# iffb-1 (Eukaryotic translation initiation factor 5B) in Caenorhabditis elegans

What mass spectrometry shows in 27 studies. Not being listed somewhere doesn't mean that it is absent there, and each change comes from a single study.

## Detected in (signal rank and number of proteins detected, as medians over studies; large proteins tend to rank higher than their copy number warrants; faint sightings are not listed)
- young adult: #220 of 4900 (3 studies, 190 to 410)
- gonad: #390 of 2500 (1 study)
- whole animal: #560 of 4700 (4 studies, 410 to 640)
- embryo: #370 of 1900 (1 study)
- larva: #510 of 3300 (1 study)
- dauer larva: #560 of 3100 (1 study)
- whole body: #980 of 5100 (5 studies, 440 to 1600)
- whole organism: #900 of 4100 (6 studies, 220 to 1900)
- intestine: #720 of 2100 (1 study)
- adult worm: #1100 of 2100 (1 study)
- whole worm: #910 of 1400 (1 study)
- L4 larva: #1100 of 1700 (1 study)

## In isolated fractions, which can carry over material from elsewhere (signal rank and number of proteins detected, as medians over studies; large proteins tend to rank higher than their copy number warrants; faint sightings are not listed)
- whole animal, insoluble fraction: #340 of 3900 (1 study)
- whole-animal lysate, insoluble fraction: #560 of 2700 (1 study)
- whole-animal lysate, soluble fraction: #810 of 4000 (1 study)
- whole animal, polysomes: #870 of 2900 (1 study)

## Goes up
- added Hsp16.2 vs no added chaperone, in insoluble fraction of lysate from non-synchronized hsp-17 deletion Caenorhabditis elegans heated at 37 °C: 2.7× (n=4)

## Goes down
- day 6 vs day 0, wild type, in insoluble protein aggregates from Caenorhabditis elegans: 1.7× (n=3)
- day 5 vs day 1 of adulthood, wild type, in whole adult C. elegans worms: 1.5× (n=4)
- daf-2(e1370) vs wild type, both at day 15 of adulthood, in whole adult C. elegans worms: 1.6× (n=4)
- 200 µg/mL silica nanoparticles vs water mock control, in whole 4-day-old adult Caenorhabditis elegans EG1285 unc-47p::GFP GABAergic reporter worms: 1.7× (n=6)

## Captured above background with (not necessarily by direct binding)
- MSTR-1::TurboID pull-down vs wild-type N2 (no TurboID), in streptavidin pull-downs from L4-stage Caenorhabditis elegans worms grown on OP50 with biotin at 25 C: quantified only in MSTR-1 TurboID (n=3)

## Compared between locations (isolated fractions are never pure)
- gonad vs intestine, single-worm tissue, in Caenorhabditis elegans: 1.9× higher (n=6)
- gonad vs intestine, tissue pooled from five worms, in Caenorhabditis elegans: 1.6× higher (n=4)
- gonad vs intestine, in Caenorhabditis elegans: 7× higher (n=3)